OSBPL3 – Oxysterol-binding protein-related protein 3 in Homo sapiens (entries 1 to 209 of 629)

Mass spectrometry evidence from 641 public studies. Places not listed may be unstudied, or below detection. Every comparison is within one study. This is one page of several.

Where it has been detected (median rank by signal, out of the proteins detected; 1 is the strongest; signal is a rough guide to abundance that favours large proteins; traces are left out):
  cardiac organoids; no. 130 of 6600 (1 study)
  SK-MEL-239 cells; no. 390 of 4700 (1 study)
  QH cells; no. 470 of 3500 (1 study)
  OCI-Ly1 cells; no. 750 of 7900 (1 study)
  MD55A3 cells; no. 740 of 7700 (1 study)
  cultured breast cell line; no. 830 of 6900 (1 study)
  SNU-C5 cells (Homo sapiens with Escherichia coli); no. 960 of 9100 (1 study)
  SNU-C5 cells; no. 930 of 8000 (1 study)
  COR-L24 cells; no. 970 of 8500 (1 study)
  HFFF2 cells; no. 870 of 6700 (1 study)
  SW1990 cells; no. 930 of 7000 (1 study)
  fibroblasts (Homo sapiens with Murine respirovirus); no. 990 of 7300 (1 study)
  SCaBER cells; no. 920 of 5400 (1 study)
  adipose-derived stem cells; no. 730 of 3100 (1 study)
  giant cell tumor of bone cells; no. 1100 of 7000 (1 study)
  low-grade serous ovarian cancer cells; no. 780 of 3400 (1 study)
  luminal progenitor cells; no. 1000 of 5800 (1 study)
  BxPC-3 cells; no. 790 of 3300 (3 studies, 790 to 1600)
  HCCLM3 cells; no. 1100 of 5800 (1 study)
  CD8+ CAR-T cells; no. 1100 of 6400 (1 study)
  HBEC3-KT cells; no. 940 of 4600 (1 study)
  glioma stem cells; no. 1100 of 5300 (2 studies)
  A-498 cells; no. 1300 of 7400 (1 study)
  bronchial epithelial cells (Homo sapiens with Severe acute respiratory syndrome coronavirus 2); no. 1100 of 5400 (1 study)
  K029A cells; no. 1300 of 6600 (1 study)
  OE33 cells; no. 1100 of 4600 (2 studies, 450 to 1700)
  1321N1 cells; no. 1700 of 11000 (1 study)
  HPAF-II cells; no. 1100 of 4900 (1 study)
  bronchial epithelial cells (Homo sapiens with Severe acute respiratory syndrome-related coronavirus); no. 1200 of 5400 (1 study)
  MRC-5 cells (Homo sapiens with Simian adenovirus Y25 with Severe acute respiratory syndrome coronavirus 2); no. 1300 of 5900 (1 study)
  LM2 cells; no. 1400 of 7400 (1 study)
  SCC61 cells; no. 940 of 3300 (1 study)
  fibroblasts; no. 1400 of 6800 (5 studies, 940 to 4100)
  GSC456 glioblastoma stem cells; no. 1500 of 7000 (1 study)
  SW480 and SW620 cells; no. 1100 of 3700 (1 study)
  MFM223 and MDA-MB-231 cells; no. 1500 of 6900 (1 study)
  LP-1 cells; no. 1600 of 8100 (1 study)
  cervical squamous cell carcinoma cells; no. 1400 of 6300 (1 study)
  SNU-387 cells; no. 1400 of 6300 (2 studies, 800 to 2100)
  urothelial cells (Homo sapiens with BK polyomavirus); no. 1600 of 7500 (1 study)
  AsPC-1 cells; no. 1200 of 4000 (3 studies, 1100 to 1600)
  osteoblasts; no. 1600 of 7100 (1 study)
  ARPE-19 cells; no. 1500 of 6600 (2 studies, 1100 to 1900)
  urothelial cells; no. 1600 of 7500 (1 study)
  TIG-3 cells; no. 1500 of 6700 (1 study)
  HPAC cells; no. 1500 of 6100 (1 study)
  meibomian gland carcinoma cells; no. 1200 of 3800 (1 study)
  MIA PaCa-2 cells; no. 1500 of 6400 (6 studies, 940 to 2700)
  placenta barrier model; no. 1600 of 7000 (1 study)
  NLF cells; no. 1100 of 3600 (1 study)
  Calu-3 cells (Homo sapiens with Severe acute respiratory syndrome coronavirus 2); no. 1700 of 7400 (4 studies, 1100 to 1900)
  Capan-2 cells; no. 1200 of 3700 (2 studies, 980 to 1400)
  SW620 cells; no. 1600 of 6500 (5 studies, 1200 to 2300)
  mesenchymal stem cells; no. 1600 of 6900 (2 studies, 1100 to 2200)
  fibroblasts (Homo sapiens with Human betaherpesvirus 5); no. 1700 of 6900 (1 study)
  MDA-MB-231 cells; no. 1400 of 4800 (32 studies, middle half 1100 to 1800)
  pancreatic cancer cells; no. 1700 of 7000 (2 studies, 1500 to 1800)
  bone marrow mesenchymal stem cells; no. 1700 of 7100 (1 study)
  colorectal cancer organoids; no. 1600 of 6200 (3 studies, 1500 to 2000)
  kidney tubular epithelial cells; no. 1900 of 9200 (1 study)
  iPSC-derived astrocytes (Homo sapiens with JC polyomavirus); no. 1800 of 7600 (1 study)
  H226 cells; no. 1100 of 3100 (1 study)
  SK-MEL-28 cells; no. 2100 of 11000 (1 study)
  ABC-1 cells; no. 1200 of 3300 (1 study)
  BJ-5ta cells; no. 1700 of 6400 (1 study)
  HMy2.C1R cells; no. 1800 of 7700 (1 study)
  HaCaT cells (Homo sapiens with Human alphaherpesvirus 1); no. 1600 of 5800 (1 study)
  RC-K8 cells; no. 1900 of 7800 (1 study)
  NCI-H660 cells; no. 2100 of 9500 (1 study)
  NCI-H292 cells; no. 1700 of 6000 (1 study)
  HFFF-TERT fibroblasts (Homo sapiens with Human betaherpesvirus 5); no. 1800 of 7000 (2 studies)
  low-grade serous ovarian carcinoma cell lines; no. 1600 of 5500 (1 study)
  Panc 10.05 cells; no. 1600 of 5500 (1 study)
  NCI-H1568 cells; no. 1800 of 7200 (1 study)
  glioblastoma stem cells; no. 1200 of 2900 (2 studies, 1100 to 1300)
  MRC-5 cells; no. 1500 of 4700 (2 studies, 1300 to 1700)
  HFFF2 cells (Homo sapiens with Human betaherpesvirus 5); no. 1800 of 6800 (1 study)
  SW480 cells; no. 1800 of 6700 (8 studies, middle half 1300 to 2400)
  JJN-3 cells; no. 2000 of 8400 (1 study)
  SNU-423 cells; no. 1800 of 6600 (1 study)
  trophectoderm stem cells; no. 1200 of 3000 (1 study)
  foreskin fibroblasts; no. 1600 of 5100 (2 studies, 1400 to 1800)
  triple-negative breast cancer cells; no. 1100 of 2300 (1 study)
  endothelial cells; no. 1500 of 4300 (1 study)
  HFFF-TERT fibroblasts; no. 1900 of 6900 (2 studies, 1500 to 2300)
  fibroblasts (Homo sapiens with human cytomegalovirus); no. 1900 of 6600 (1 study)
  MEG-01 cells; no. 2000 of 7400 (1 study)
  organotypic epidermis; no. 1900 of 6700 (1 study)
  LS1034 cells; no. 2100 of 7900 (1 study)
  WaGa cells (Homo sapiens with Merkel cell polyomavirus); no. 1500 of 4200 (1 study)
  osteosarcoma cells; no. 2000 of 7100 (1 study)
  EGI-1 cells; no. 1800 of 5800 (1 study)
  N/TERT-1 keratinocytes; no. 2000 of 6900 (1 study)
  cancer cell lines; no. 2000 of 6900 (2 studies, 1300 to 2700)
  HFFF-TERT fibroblasts (Homo sapiens with Vaccinia virus); no. 2000 of 6900 (2 studies, 1600 to 2500)
  Hep3B2.1-7 cells; no. 2000 of 6600 (1 study)
  HSMM-C3 cells; no. 1600 of 4100 (1 study)
  bronchoalveolar lavage fluid; no. 1700 of 4600 (1 study)
  SQ20B cells; no. 1400 of 3200 (1 study)
  KM12 cells; no. 1800 of 5500 (2 studies, 1700 to 1900)
  U937 cells; no. 2000 of 6800 (2 studies, 1500 to 2500)
  bronchial epithelial cells; no. 1700 of 4600 (2 studies, 1300 to 2000)
  intestinal epithelial cell monolayers; no. 1900 of 5500 (1 study)
  Tig120 fibroblasts; no. 1500 of 3500 (1 study)
  SCC13 cells; no. 1700 of 4400 (1 study)
  N/TERT keratinocytes; no. 1700 of 4700 (1 study)
  OKF6/TERT1 cells; no. 1600 of 4100 (1 study)
  MKL-1 cells (Homo sapiens with Merkel cell polyomavirus); no. 1600 of 3900 (1 study)
  KM12SM cells; no. 2100 of 6700 (1 study)
  patient-derived tumoroids; no. 2100 of 6600 (1 study)
  enteroids; no. 2100 of 6300 (1 study)
  Calu-3 cells; no. 2300 of 7400 (2 studies, 1900 to 2600)
  skin-derived mast cells; no. 1700 of 4100 (1 study)
  bone marrow mesenchymal stromal cells; no. 2000 of 5800 (1 study)
  proximal tubular epithelial cells; no. 2100 of 6400 (1 study)
  HPNE cells; no. 1900 of 4900 (1 study)
  podocytes; no. 1500 of 2900 (1 study)
  synovial fibroblasts; no. 2100 of 6000 (1 study)
  HCT116 cells; no. 2100 of 6000 (24 studies, middle half 1900 to 2700)
  SU.86.86 cells; no. 2500 of 7900 (1 study)
  LPS141 cells; no. 2300 of 6600 (1 study)
  T2 cells; no. 1900 of 4700 (1 study)
  renal proximal tubular epithelial cells; no. 2400 of 7500 (1 study)
  hTERT RPE-1 cells; no. 2400 of 7100 (3 studies, 1600 to 3000)
  gastric cancer cell lines; no. 2400 of 7500 (1 study)
  BT-20 cells; no. 2500 of 8100 (1 study)
  mesangial cells; no. 2400 of 6800 (1 study)
  renal proximal tubular epithelial cells (Homo sapiens with BK polyomavirus); no. 2500 of 7500 (1 study)
  HaCaT cells; no. 2200 of 5800 (5 studies, 1600 to 3300)
  KCNR cells; no. 2700 of 8700 (1 study)
  KBM-7 cells; no. 2500 of 7500 (1 study)
  WI-38 cells; no. 1500 of 2500 (1 study)
  KM12C cells; no. 2400 of 6800 (1 study)
  dermal fibroblasts; no. 2100 of 5300 (10 studies, middle half 1800 to 2400)
  urothelial tumoroids; no. 1800 of 3800 (1 study)
  blood platelets; no. 1900 of 4100 (1 study)
  MDA-MB-468 cells; no. 2800 of 8800 (2 studies, 2500 to 3000)
  prefrontal cortex; no. 2700 of 8500 (1 study)
  U2OS cells; no. 2500 of 7000 (10 studies, middle half 2100 to 3600)
  T24 cells; no. 2200 of 5700 (3 studies, 1900 to 3300)
  1BR3-hTERT cells; no. 2600 of 7400 (1 study)
  skin; no. 2100 of 4800 (1 study)
  Caco-2 cells (Homo sapiens with Severe acute respiratory syndrome coronavirus 2); no. 2100 of 5100 (4 studies, 1700 to 2700)
  NALM-6 cells; no. 2700 of 8100 (1 study)
  urothelial tumor cells; no. 1800 of 3700 (1 study)
  NB1 cells; no. 2700 of 8300 (2 studies, 1800 to 3700)
  skin fibroblasts; no. 1900 of 3900 (6 studies, 1000 to 3300)
  BT-549 cells; no. 2600 of 7200 (2 studies, 2100 to 3000)
  cholangiocytes; no. 2600 of 7500 (1 study)
  PeTa cells; no. 1900 of 3700 (1 study)
  KGN cells; no. 2000 of 4200 (2 studies, 1900 to 2100)
  ERα-CALUX cells; no. 2100 of 4700 (1 study)
  HFF-1 cells; no. 2100 of 4700 (4 studies, 1900 to 3000)
  gingival fibroblasts (Homo sapiens with Human alphaherpesvirus 1); no. 2200 of 5200 (1 study)
  MKN cells; no. 1500 of 2200 (1 study)
  keratinocytes; no. 2000 of 4200 (4 studies, 1900 to 2700)
  A549 cells (Homo sapiens with Simian adenovirus Y25 with Severe acute respiratory syndrome coronavirus 2); no. 2500 of 6400 (1 study)
  SK-N-BE(2) cells (Homo sapiens with Human alphaherpesvirus 3); no. 2400 of 5600 (1 study)
  H460 cells; no. 2600 of 6500 (1 study)
  LS180 cells; no. 3300 of 11000 (1 study)
  iPSC-derived microglia; no. 2600 of 6700 (2 studies, 2500 to 2800)
  K562 cells; no. 2600 of 6500 (18 studies, middle half 1800 to 3200)
  dermal lymphatic endothelial cells; no. 2200 of 4600 (1 study)
  HFF-1 cells (Homo sapiens with Human betaherpesvirus 5); no. 2300 of 5100 (1 study)
  PSN1 cells; no. 3100 of 8900 (1 study)
  trophoblast stem cells; no. 2400 of 5200 (2 studies, 620 to 4100)
  OVCAR-8 cells; no. 2600 of 6300 (2 studies, 1500 to 3700)
  A431 cells; no. 2900 of 8000 (2 studies, 1700 to 4200)
  HFFF-TERT fibroblasts (Homo sapiens with human cytomegalovirus); no. 2500 of 5800 (1 study)
  intestinal organoid monolayers (Homo sapiens with microbial community); no. 2600 of 6300 (1 study)
  epidermis of skin equivalent; no. 2000 of 3700 (1 study)
  bladder cancer cell lines; no. 2300 of 4900 (1 study)
  LX-2 cells; no. 2900 of 7300 (2 studies, 2000 to 3700)
  GAMG cells; no. 2800 of 7000 (2 studies, 2300 to 3300)
  JeKo-1 cells; no. 2500 of 5500 (1 study)
  BT40 cells; no. 2300 of 4600 (1 study)
  AGS cells; no. 2400 of 5300 (3 studies, 2100 to 2900)
  oral squamous cell carcinoma; no. 2300 of 4600 (1 study)
  epithelial cells; no. 1800 of 2900 (1 study)
  T cells; no. 2200 of 4100 (4 studies, 1400 to 2600)
  KM12L4a cells; no. 2500 of 5600 (1 study)
  A375 cells; no. 2600 of 6100 (9 studies, middle half 2200 to 3100)
  muscle-tendon tissue; no. 1900 of 3000 (1 study)
  BE(2)-C cells; no. 2900 of 7400 (1 study)
  cultured adipocytes; no. 2600 of 6000 (1 study)
  Caco-2 cells; no. 2500 of 5200 (5 studies, 260 to 2800)
  myoblasts; no. 2000 of 3400 (1 study)
  dental pulp stem cells; no. 2300 of 4400 (1 study)
  SUM159PT cells; no. 2700 of 6000 (4 studies, 1500 to 3900)
  patient-derived glioblastoma cells; no. 2200 of 4100 (1 study)
  A549-ACE2 cells (Homo sapiens with Severe acute respiratory syndrome coronavirus 2); no. 2700 of 6000 (2 studies, 1700 to 3700)
  CD8+ T cells; no. 1900 of 2900 (1 study)
  PANC-1 cells; no. 3100 of 7800 (3 studies, 1100 to 5200)
  U1 cells (Homo sapiens with Human immunodeficiency virus 1); no. 2800 of 6400 (1 study)
  pancreatic tumor; no. 3200 of 8200 (2 studies, 3100 to 3200)
  Ramos cells; no. 2900 of 6700 (2 studies, 2700 to 3100)
  SK-N-BE(2) cells; no. 2800 of 6600 (2 studies, 2700 to 3000)
  Huh7 cells (Homo sapiens with Severe acute respiratory syndrome coronavirus 2); no. 2700 of 5900 (2 studies, 1600 to 3800)
  kidney endothelial cells; no. 3300 of 8500 (1 study)
  SK-N-BE(2)-C cells; no. 2400 of 4700 (1 study)
  tumor; no. 2800 of 6200 (1 study)
  PC-3 cells; no. 3100 of 7500 (5 studies, 2600 to 4000)
  Merkel cell carcinoma xenograft tumor (Homo sapiens with Mus musculus); no. 3700 of 11000 (1 study)
  iPSC-derived macrophages; no. 3400 of 9100 (1 study)
  HFF-1 cells (Homo sapiens with Monkeypox virus); no. 2000 of 3000 (1 study)
  cancer-associated fibroblasts; no. 2900 of 6700 (2 studies, 1300 to 4600)
  metastatic pancreatic ductal adenocarcinoma tumor; no. 3000 of 7000 (1 study)
  circulating osteoprogenitor cells; no. 1900 of 2900 (1 study)
  KYSE-270 cells; no. 3300 of 8300 (1 study)